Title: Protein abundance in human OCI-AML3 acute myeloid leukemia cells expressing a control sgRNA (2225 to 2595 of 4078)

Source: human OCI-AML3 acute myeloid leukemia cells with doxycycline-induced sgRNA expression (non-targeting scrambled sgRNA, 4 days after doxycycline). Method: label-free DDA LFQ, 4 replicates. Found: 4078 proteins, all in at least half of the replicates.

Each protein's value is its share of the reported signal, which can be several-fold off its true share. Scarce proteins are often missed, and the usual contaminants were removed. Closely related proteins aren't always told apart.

2225. POLR2I | 42 ppm
2226. CIAO2B | 42 ppm
2227. AKT1 | 42 ppm
2228. MRPL47 | 42 ppm
2229. LSP1 | 42 ppm
2230. PPP1R9B | 42 ppm
2231. CCNT1 | 42 ppm
2232. NDUFS7 | 42 ppm
2233. MRPL16 | 42 ppm
2234. PRPS2 | 42 ppm
2235. YY1 | 42 ppm
2236. GPATCH4 | 42 ppm
2237. LEO1 | 42 ppm
2238. SAFB2 | 42 ppm
2239. MICOS13 | 42 ppm
2240. NMD3 | 42 ppm
2241. OSBP | 42 ppm
2242. HSDL2 | 41 ppm
2243. MYD88 | 41 ppm
2244. CLPX | 41 ppm
2245. CD55 | 41 ppm
2246. PRRC2A | 41 ppm
2247. OTULIN | 41 ppm
2248. RLIG1 | 41 ppm
2249. UBE2T | 41 ppm
2250. EIF4G3 | 41 ppm
2251. PCM1 | 41 ppm
2252. PPAN | 41 ppm
2253. POLR1B | 41 ppm
2254. UTP6 | 41 ppm
2255. ACBD3 | 41 ppm
2256. BCL2L13 | 41 ppm
2257. SDF4 | 41 ppm
2258. SLC25A32 | 41 ppm
2259. MRPS30 | 41 ppm
2260. H6PD | 41 ppm
2261. ARIH1 | 41 ppm
2262. PREB | 41 ppm
2263. DYNLT3 | 41 ppm
2264. BAG2 | 41 ppm
2265. ADISSP | 41 ppm
2266. FIP1L1 | 41 ppm
2267. HTATSF1 | 41 ppm
2268. BRI3BP | 41 ppm
2269. TRMT1L | 41 ppm
2270. DOCK2 | 41 ppm
2271. BMS1 | 41 ppm
2272. TBCC | 41 ppm
2273. TAX1BP3 | 41 ppm
2274. AK6 | 41 ppm
2275. FTO | 41 ppm
2276. CPOX | 41 ppm
2277. URM1 | 41 ppm
2278. UBE2C | 41 ppm
2279. HOOK3 | 41 ppm
2280. ATAD2 | 41 ppm
2281. DPF2 | 41 ppm
2282. AP3S1 | 40 ppm
2283. PPME1 | 40 ppm
2284. MRPL44 | 40 ppm
2285. DHX16 | 40 ppm
2286. RUFY1 | 40 ppm
2287. ATP2B4 | 40 ppm
2288. RBM26 | 40 ppm
2289. RBM15 | 40 ppm
2290. PRCC | 40 ppm
2291. ARAP1 | 40 ppm
2292. HGH1 | 40 ppm
2293. QRICH1 | 40 ppm
2294. ACO1 | 40 ppm
2295. CCDC86 | 40 ppm
2296. CLPTM1 | 40 ppm
2297. OGT | 40 ppm
2298. ABHD11 | 40 ppm
2299. CST3 | 40 ppm
2300. UTP15 | 40 ppm
2301. MORF4L2 | 40 ppm
2302. MRPS9 | 40 ppm
2303. DNAH11 | 40 ppm
2304. MYCBP2 | 40 ppm
2305. MED18 | 40 ppm
2306. WDR74 | 40 ppm
2307. MRPL55 | 40 ppm
2308. RRP1B | 40 ppm
2309. LSM14A | 40 ppm
2310. GAPVD1 | 40 ppm
2311. UBR7 | 40 ppm
2312. HIBCH | 40 ppm
2313. PPP2R1B | 40 ppm
2314. UTP4 | 40 ppm
2315. MRPL41 | 40 ppm
2316. UFD1 | 39 ppm
2317. PRKRA | 39 ppm
2318. RAB5A | 39 ppm
2319. PTGES2 | 39 ppm
2320. SNX1 | 39 ppm
2321. NADK2 | 39 ppm
2322. LRRFIP1 | 39 ppm
2323. HOXA13 | 39 ppm
2324. NQO1 | 39 ppm
2325. PICALM | 39 ppm
2326. SEC23A | 39 ppm
2327. TRABD | 39 ppm
2328. IPO8 | 39 ppm
2329. SIGMAR1 | 39 ppm
2330. NOSIP | 39 ppm
2331. POP1 | 39 ppm
2332. RTCA | 39 ppm
2333. ALG1 | 39 ppm
2334. ELMO2 | 39 ppm
2335. MRPL3 | 39 ppm
2336. PPIL3 | 39 ppm
2337. GIGYF2 | 39 ppm
2338. CD47 | 39 ppm
2339. ARMC6 | 39 ppm
2340. DDX56 | 39 ppm
2341. NOC3L | 39 ppm
2342. HCCS | 39 ppm
2343. TRAF3IP3 | 39 ppm
2344. WASF2 | 39 ppm
2345. TOLLIP | 39 ppm
2346. GTF3C1 | 39 ppm
2347. DDX47 | 39 ppm
2348. SRGN | 39 ppm
2349. SACS | 39 ppm
2350. KGD4 | 39 ppm
2351. RXRA/RXRB | 39 ppm
2352. ITPR1 | 39 ppm
2353. WASHC5 | 39 ppm
2354. MTPAP | 39 ppm
2355. CNOT3 | 39 ppm
2356. TMX4 | 39 ppm
2357. ASCC3 | 39 ppm
2358. PRRC1 | 39 ppm
2359. RCN2 | 39 ppm
2360. POLD2 | 39 ppm
2361. RHEB | 39 ppm
2362. OTULINL | 39 ppm
2363. ZC3H11A | 38 ppm
2364. PSMF1 | 38 ppm
2365. DDX10 | 38 ppm
2366. GLRX5 | 38 ppm
2367. RUNX2 | 38 ppm
2368. OVCA2 | 38 ppm
2369. ATP6V1H | 38 ppm
2370. EXOSC3 | 38 ppm
2371. POLR1G | 38 ppm
2372. ATP2A3 | 38 ppm
2373. COQ6 | 38 ppm
2374. LSS | 38 ppm
2375. CD36 | 38 ppm
2376. ROCK1 | 38 ppm
2377. CUL5 | 38 ppm
2378. SEPTIN6 | 38 ppm
2379. SERPINB9 | 38 ppm
2380. PRPSAP2 | 38 ppm
2381. STAG2 | 38 ppm
2382. CASP4 | 38 ppm
2383. NRBP1 | 38 ppm
2384. CARS2 | 38 ppm
2385. NUDCD2 | 38 ppm
2386. TK1 | 38 ppm
2387. CPNE3 | 38 ppm
2388. NDUFS6 | 38 ppm
2389. MRPS35 | 38 ppm
2390. HMGCL | 38 ppm
2391. NFKB1 | 38 ppm
2392. SLC43A3 | 38 ppm
2393. GNS | 38 ppm
2394. UBE2S | 38 ppm
2395. ARMC1 | 38 ppm
2396. SLAIN1 | 38 ppm
2397. GALE | 37 ppm
2398. VPS25 | 37 ppm
2399. SPTLC2 | 37 ppm
2400. CYB5R1 | 37 ppm
2401. TUBGCP2 | 37 ppm
2402. ACTR1B | 37 ppm
2403. CWC27 | 37 ppm
2404. YLPM1 | 37 ppm
2405. IST1 | 37 ppm
2406. DEGS1 | 37 ppm
2407. FBP1 | 37 ppm
2408. TOMM34 | 37 ppm
2409. TKFC | 37 ppm
2410. RABGGTB | 37 ppm
2411. NXF1 | 37 ppm
2412. PAF1 | 37 ppm
2413. VAPB | 37 ppm
2414. RNASEH2B | 37 ppm
2415. RPP30 | 37 ppm
2416. ELP1 | 37 ppm
2417. KDELR2 | 37 ppm
2418. SIRPA/SIRPB1 | 37 ppm
2419. ACOT13 | 37 ppm
2420. PYCR1 | 37 ppm
2421. MRPL22 | 37 ppm
2422. PRC1 | 37 ppm
2423. GCLM | 37 ppm
2424. MRPS18B | 36 ppm
2425. GNB4 | 36 ppm
2426. DCAF7 | 36 ppm
2427. CTR9 | 36 ppm
2428. PEX14 | 36 ppm
2429. HINT2 | 36 ppm
2430. UCHL3 | 36 ppm
2431. LRWD1 | 36 ppm
2432. TIMMDC1 | 36 ppm
2433. ME1 | 36 ppm
2434. TTC4 | 36 ppm
2435. PDIA5 | 36 ppm
2436. RPAP3 | 36 ppm
2437. MRPL23 | 36 ppm
2438. POLR3C | 36 ppm
2439. BRD4 | 36 ppm
2440. CHLSN | 36 ppm
2441. GTSF1 | 36 ppm
2442. ATL2 | 36 ppm
2443. EXOSC9 | 36 ppm
2444. CSTF3 | 36 ppm
2445. TRIP10 | 36 ppm
2446. EEF1E1 | 36 ppm
2447. WDHD1 | 36 ppm
2448. MRPL50 | 36 ppm
2449. TBL2 | 36 ppm
2450. CTCF | 36 ppm
2451. ZW10 | 36 ppm
2452. CRYZL1 | 36 ppm
2453. CHMP2A | 35 ppm
2454. DCUN1D1 | 35 ppm
2455. MRPL21 | 35 ppm
2456. METTL1 | 35 ppm
2457. MYO1C | 35 ppm
2458. PAIP2 | 35 ppm
2459. DIDO1 | 35 ppm
2460. TP53RK | 35 ppm
2461. QTRT1 | 35 ppm
2462. APBB1IP | 35 ppm
2463. ACAA1 | 35 ppm
2464. ASH2L | 35 ppm
2465. DNTTIP2 | 35 ppm
2466. FRG1 | 35 ppm
2467. ACOT1 | 35 ppm
2468. SPTLC1 | 35 ppm
2469. RAB3GAP2 | 35 ppm
2470. POLR1F | 35 ppm
2471. NDUFB9 | 35 ppm
2472. IPO11 | 35 ppm
2473. DDX50 | 35 ppm
2474. ALG2 | 35 ppm
2475. SEC24D | 35 ppm
2476. COPG2 | 35 ppm
2477. CDC73 | 35 ppm
2478. MAIP1 | 35 ppm
2479. ZNF25/ZNF670/ZNF14/… | 35 ppm
2480. NDUFA11 | 35 ppm
2481. QNG1 | 35 ppm
2482. TRMT2A | 35 ppm
2483. PGGT1B | 35 ppm
2484. EMP3 | 35 ppm
2485. PPM1B | 35 ppm
2486. HEXIM1 | 35 ppm
2487. TMX2 | 35 ppm
2488. IKZF1 | 35 ppm
2489. NIT1 | 35 ppm
2490. EMC7 | 35 ppm
2491. UBE4B | 35 ppm
2492. HSPBP1 | 35 ppm
2493. SEC24B | 35 ppm
2494. NOL9 | 34 ppm
2495. MRPL9 | 34 ppm
2496. ADAM10 | 34 ppm
2497. SNX12 | 34 ppm
2498. PTPN12 | 34 ppm
2499. OGFOD1 | 34 ppm
2500. SEPTIN8 | 34 ppm
2501. ARRB2 | 34 ppm
2502. CUL1 | 34 ppm
2503. POLR2G | 34 ppm
2504. SPG21 | 34 ppm
2505. PCGF6 | 34 ppm
2506. GLYR1 | 34 ppm
2507. MYOF | 34 ppm
2508. PI4KB | 34 ppm
2509. VPS26B | 34 ppm
2510. SLC25A24 | 34 ppm
2511. ZNRD2 | 34 ppm
2512. PDHX | 34 ppm
2513. MRPL14 | 34 ppm
2514. DNAJC21 | 34 ppm
2515. UBE2Z | 34 ppm
2516. NIF3L1 | 34 ppm
2517. EMC3 | 34 ppm
2518. EXOSC1 | 34 ppm
2519. PELO | 34 ppm
2520. DCAF1 | 34 ppm
2521. BET1 | 34 ppm
2522. FAM3C | 34 ppm
2523. PEX11B | 34 ppm
2524. PYCR3 | 34 ppm
2525. RBX1 | 34 ppm
2526. AARSD1 | 34 ppm
2527. NENF | 34 ppm
2528. MRPL13 | 34 ppm
2529. IDE | 34 ppm
2530. STRN | 34 ppm
2531. DHX36 | 34 ppm
2532. PWP1 | 34 ppm
2533. OSBPL8 | 34 ppm
2534. UBA5 | 33 ppm
2535. NLE1 | 33 ppm
2536. NDUFB3 | 33 ppm
2537. MTX1 | 33 ppm
2538. NUP35 | 33 ppm
2539. TRRAP | 33 ppm
2540. MAP2K3 | 33 ppm
2541. NUP153 | 33 ppm
2542. BACC1 | 33 ppm
2543. TRMT6 | 33 ppm
2544. HEXA | 33 ppm
2545. RABL6 | 33 ppm
2546. AAK1 | 33 ppm
2547. MRPS34 | 33 ppm
2548. CHD1 | 33 ppm
2549. SMAD3/SMAD2 | 33 ppm
2550. GLRX | 33 ppm
2551. ABCB10 | 33 ppm
2552. MOB4 | 33 ppm
2553. GPX4 | 33 ppm
2554. AUP1 | 33 ppm
2555. TMEM30A | 33 ppm
2556. BLVRA | 33 ppm
2557. PPM1A | 33 ppm
2558. NFU1 | 33 ppm
2559. MRPL58 | 33 ppm
2560. RBM28 | 33 ppm
2561. ATXN2 | 33 ppm
2562. RASSF2 | 33 ppm
2563. SLC39A14 | 33 ppm
2564. UBXN4 | 33 ppm
2565. TLR2 | 33 ppm
2566. GGPS1 | 33 ppm
2567. MRPL42 | 33 ppm
2568. LSM14B | 33 ppm
2569. CWC22 | 33 ppm
2570. EMC2 | 33 ppm
2571. AMY1A/AMY1C/AMY1B/… | 33 ppm
2572. FRYL | 33 ppm
2573. ZC3HC1 | 33 ppm
2574. TIMM17B | 33 ppm
2575. RRP15 | 33 ppm
2576. POLR1D | 33 ppm
2577. BICD2 | 33 ppm
2578. NAV3 | 33 ppm
2579. MAVS | 33 ppm
2580. WDR33 | 33 ppm
2581. KIFBP | 33 ppm
2582. CPSF4 | 33 ppm
2583. CDK11B/CDK11A | 33 ppm
2584. DDX54 | 33 ppm
2585. SKIC2 | 33 ppm
2586. MYBPH | 33 ppm
2587. TEX10 | 32 ppm
2588. CHAF1B | 32 ppm
2589. ALAD | 32 ppm
2590. PPIG | 32 ppm
2591. CHAMP1 | 32 ppm
2592. DHX33 | 32 ppm
2593. KRI1 | 32 ppm
2594. PRKAG1 | 32 ppm
2595. IER3IP1 | 32 ppm